## LINE-1 type transposase domain-containing protein 1 (L1td1) in Mus musculus [Q587J6]

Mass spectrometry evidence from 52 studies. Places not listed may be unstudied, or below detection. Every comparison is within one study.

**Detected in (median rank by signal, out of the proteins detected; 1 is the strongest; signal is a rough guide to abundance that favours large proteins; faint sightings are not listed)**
pluripotent stem cells	no. 240 of 7000 (1 study)
gastruloids	no. 250 of 5000 (1 study)
embryonic stem cells	no. 290 of 4900 (26 studies, middle half 170 to 410)
CGR8 cells	no. 460 of 6000 (1 study)
embryo	no. 600 of 5700 (1 study)
blastocyst	no. 760 of 4300 (4 studies, 520 to 1500)
cortical GFP-negative cells	no. 900 of 4700 (1 study)

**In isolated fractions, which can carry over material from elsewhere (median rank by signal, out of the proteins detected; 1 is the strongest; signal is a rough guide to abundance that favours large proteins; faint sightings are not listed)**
embryonic stem cells, mitotic chromosomes	no. 12 of 3100 (1 study)
pluripotent stem cells, chromatin	no. 57 of 5600 (1 study)
embryonic stem cells, nucleus	no. 95 of 4200 (3 studies, 61 to 410)
embryonic stem cells, chromatin	no. 210 of 3400 (6 studies, 110 to 1200)
stem cells, chromatin	no. 280 of 4300 (1 study)
epiblast stem cells, chromatin	no. 350 of 4000 (1 study)
embryonic stem cells, cytosol	no. 330 of 3300 (1 study)
embryonic stem cells, nuclear extract	no. 360 of 3200 (2 studies, 230 to 490)
embryonic stem cells, ribosome pellet	no. 200 of 730 (1 study)
embryonic stem cells, ribosome-associated proteins	no. 210 of 730 (1 study)
early differentiated embryonic stem cells, chromatin	no. 740 of 4200 (1 study)

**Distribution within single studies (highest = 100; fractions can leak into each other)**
blastocyst 100, morula 15, 4-cell embryo 14, 8-cell embryo 11, down to late 2-cell embryo 6

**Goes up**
blastocyst vs full-grown oocyte — blastocysts from C57BL/6J female x PWK/PhJ male mice, cultured in vitro from 8-cell embryos vs full-grown oocytes of C57BL/6J female mice — quantified only in Blastocyst (n=2)
24 h of epiblast-like cell induction vs untreated — mouse embryonic stem cells (E14TG2a) differentiated towards epiblast-like cells — 2.9× (n=4)
48 h of epiblast-like cell induction vs untreated — mouse embryonic stem cells (E14TG2a) differentiated towards epiblast-like cells — 1.8× (n=4)
72 h of epiblast-like cell induction vs untreated — mouse embryonic stem cells (E14TG2a) differentiated towards epiblast-like cells — 1.7× (n=4)
serum/LIF steady state vs 2iL ground state — mouse E14Tg2a embryonic stem cells — 2.1× (n=3)
epiblast-like stem cells (72 h) vs 2iL ground state — mouse E14Tg2a embryonic stem cells — 1.8× (n=3)
2iL to serum/LIF for 1 day vs 2iL — mouse E14Tg2a embryonic stem cells — 3.4× (n=3)
2iL to serum/LIF for 3 days vs 2iL — mouse E14Tg2a embryonic stem cells — 2.6× (n=3); this study has 3 more such comparisons
late 2-cell embryo vs late 1-cell embryo — mouse oocytes and preimplantation embryos — quantified only in late 2-cell (n=3)

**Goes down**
CPT1 inhibitor vs none, both under mTOR inhibitor for 5 days — single pre-implantation mouse embryos — 1.5× (n=4)
CYLD-deficient vs wild-type, day 3 of reprogramming — mouse embryonic fibroblasts and early iPSC colonies during reprogramming with Yamanaka factors — 2.4× (n=3)
CYLD-deficient vs wild-type, day 4 of reprogramming — mouse embryonic fibroblasts and early iPSC colonies during reprogramming with Yamanaka factors — 2.1× (n=3)
2i + LIF medium vs serum + LIF medium — chromatin purified by SPACE from 46C mouse embryonic stem cells — 2.7× (n=2)
96 h vs 0 h — mouse embryonic stem cell-derived gastruloids — 1.6× (n=3)
120 h vs 0 h — mouse embryonic stem cell-derived gastruloids — 4.7× (n=3)
72 h vs 0 h — mouse embryonic stem cell-derived gastruloids — 2.2× (n=3)
Ndufs4 knockout vs non-targeting control — allograft tumors of mouse melanoma cells grown in C57BL/6 mice — 2× (n=4)

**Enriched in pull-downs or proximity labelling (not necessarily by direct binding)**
Mta2-GFP pull-down vs untagged control pull-down, both after Mbd3 deletion — anti-GFP pull-downs from nuclear extracts of mouse E14 embryonic stem cells — 2.1× (n=3, technical repeats)
FLAG-Eif4a2 isoform 1 pull-down vs empty FLAG vector — anti-FLAG pull-downs from Eif4a2-knockout mouse embryonic stem cells — 32× (n=3)
FLAG-Eif4a2 PTC pull-down vs empty FLAG vector — anti-FLAG pull-downs from Eif4a2-knockout mouse embryonic stem cells — 3.6× (n=3)
anti-ARID1A pull-down vs rabbit IgG control — anti-ARID1A pull-downs from mouse embryonic stem cells vs anti-rabbit IgG pull-downs from mouse embryonic stem cells — 2.9× (n=3)
Smarca5-FLAG pull-down vs untagged wild-type control pull-down — anti-FLAG pull-downs from nuclear lysates of mouse embryonic stem cells — 5.2× (n=3)
anti-ESRRB IP vs control antibody IP, asynchronous cells — control-antibody and anti-ESRRB chromatin immunoprecipitates from crosslinked mouse E14 embryonic stem cells — 4.8× (n=3)
biotin-MBD2a pull-down vs control pull-down — streptavidin pull-downs from nuclear extracts of mouse embryonic stem cells — 3.2× (n=3)
ADNP-3xFLAG-V5 pull-down vs untagged parental control — tag pull-downs from mouse embryonic stem cells — 3.1× (n=3)
BRD2 (anti-mAID) pull-down vs IgG control — anti-mAID pull-downs from nuclear extracts of mouse embryonic stem cells with endogenous BRD2-mAID-V5 — 6.5× (n=3)
KLF5 antibody pull-down vs IgG control — anti-KLF5 and control IgG immunoprecipitations from mouse E14 embryonic stem cells — 4.3× (n=3)

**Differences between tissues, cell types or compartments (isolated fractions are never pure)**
GFP-positive interneurons vs GFP-negative cells, both sham — Mus musculus — 3.6× lower (n=6)
BFP-positive vs reporter-negative cells — FACS-sorted cells from mouse embryonic stem cell-derived gastruloids — 4.7× higher (n=3)
RFP-positive vs reporter-negative cells — FACS-sorted cells from mouse embryonic stem cell-derived gastruloids — 1.6× lower (n=3)

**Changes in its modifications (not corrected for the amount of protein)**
S193 phosphorylation (Q587J6): 72 h of epiblast-like cell induction vs untreated — mouse embryonic stem cells (E14TG2a) differentiated towards epiblast-like cells — 2.7× higher (n=4)
S310 phosphorylation (UID101874): 0.1 Gy X-rays vs unirradiated, 0.5 h after irradiation — mouse IB10 embryonic stem cells — 2× higher (n=6)
S312 phosphorylation (UID101875): 0.1 Gy X-rays vs unirradiated, 0.5 h after irradiation — mouse IB10 embryonic stem cells — 2× higher (n=6)
S323 phosphorylation (Q587J6): etoposide (0.5 µM, 4 h) vs untreated — mouse embryonic stem cells grown in SILAC medium — 1.8× lower (n=2)
S409 phosphorylation (Q587J6): 72 h of epiblast-like cell induction vs untreated — mouse embryonic stem cells (E14TG2a) differentiated towards epiblast-like cells — 2.8× higher (n=4)
S583 phosphorylation (Q587J6): 72 h of epiblast-like cell induction vs untreated — mouse embryonic stem cells (E14TG2a) differentiated towards epiblast-like cells — 2.8× higher (n=4)
T501 phosphorylation (Q587J6): etoposide (0.5 µM, 4 h) vs untreated — mouse embryonic stem cells grown in SILAC medium — 7.1× lower (n=2)
T501 phosphorylation (Q587J6): 4OHT induction of cRAF-ErT2 (2 h) vs non-induced, both with DMSO — Erk1-knockout, Erk2-null mouse embryonic stem cells expressing analogue-sensitive Erk2 Q103A and inducible cRAF-ErT2 — 1.5× higher (n=3)